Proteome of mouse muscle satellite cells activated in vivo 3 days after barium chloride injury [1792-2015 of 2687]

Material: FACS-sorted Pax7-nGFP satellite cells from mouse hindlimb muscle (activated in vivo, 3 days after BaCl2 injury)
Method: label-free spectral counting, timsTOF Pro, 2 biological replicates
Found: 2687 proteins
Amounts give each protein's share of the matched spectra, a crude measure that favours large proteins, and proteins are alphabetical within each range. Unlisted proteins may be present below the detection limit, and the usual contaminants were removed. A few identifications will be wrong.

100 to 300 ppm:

Abcb7
Adpgk
Ap3d1
Apob
Arf2
Arf3/Arf1
Atad1
Atp6v1g1
Brk1
Bsg
Ccnb1
Cd82
Cdc73
Chp1
Cyb5b
Dync1i2
Eif2b4
Eps15l1
Ercc6l
F5
Fam98a
Fbxo22
Fis1
Gfpt1
Gna11
Hgh1
Imp4
Lum
Lzic
Mb
Mrpl23
Mrpl3
Mtx2
Myadm
Ncbp3
Ncdn
Ndufa11
Ndufa13
Ndufs7
Nsun5
Nt5c2
Nubp1
Nup58
Nxn
Otud4
Pcmt1
Pex14
Pfkl
Pgam5
Phax
Plrg1
Pmm2
Polr2i
Pou2f1
Ppil3
Prim1
Psmg3
Pum2
Rab10
Riok2
Rrp7a
Rtf1
S100a9
Sar1b
Sec61b
Sec63
Setd3
Sfr1
Slc1a5
Slc25a10
Slirp
Snrpa
Ssna1
Sumo1
Thyn1
Tm9sf3
Tsnax
Uba5
Ube2d3
Uck2
Usp10
Wfs1
Zc3h11a
Zc3hc1

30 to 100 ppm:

Aarsd1
Acad8
Acbd3
Afg3l2
Aldh7a1
Anapc1
Anapc2
Anapc4
Anxa3
Atpaf2
Babam2
Baiap2l1
Bles03
Brd3
Casp6
Ccdc124
Cd2bp2
Cd63
Cdc123
Cetn2
Cmpk1
Cops7a
Cryz
Ctsz
Cwc27
Czib
Dcaf1
Ddah1
Ddx51
Decr1
Dhrs1
Dohh
Eci2
Eea1
Eef1e1
Enah
Eno2
Enoph1
Epha2
Erlin2
Fmr1
Gatad2a
Gigyf2
Git1
Gstm5
Gtf2e2
Hacd3
Hgs
Hirip3
Hs2st1
Isoc1
Kdm2a
Kif23
Knop1
Lclat1
Lig3
Lman1
Lss
Lypla1
M6pr
Mapk3
Mbnl1
Mcu
Mdc1
Mlec
Morf4l1
Mrpl13
Mrpl44
Mrpl9
Mrps31
Msto1
Myl1
Naa11/Naa10
Naxe
Ncapg2
Ndufab1
Ndufb5
Ndufc2
Nfic
Nfu1
Npc2
Nras
Nt5c3b
Nudt2
Pakap
Pbrm1
Pcm1
Pdcd6
Pdxdc1
Peg3
Pfkm
Pgrmc1
Pkn2
Pold3
Polr1g
Polr2d
Ppil1
Ppp2r5e
Ptpn2
Rab31
Racgap1
Rbm22
Rbms2
Rhog
Rif1
Rpf1
Rpp30
Rpp38
Rrad
Rrp1
RtcA
Septin10
Serpinf1
Smndc1
Snrnp27
Snx12
Snx27
Spag7
Spc25
Sptlc2
Srp9
Srsf4
Srsf5
Tbl2
Tmem214
Tor1aip1
Tor1aip2
Tp53bp1
Trim33
Trmt112
Tsc22d1
Tubgcp2
Tubgcp3
Ube2s
Ubr2
Vamp3
Vps26b
Zc3h18
Zmpste24
Zmym2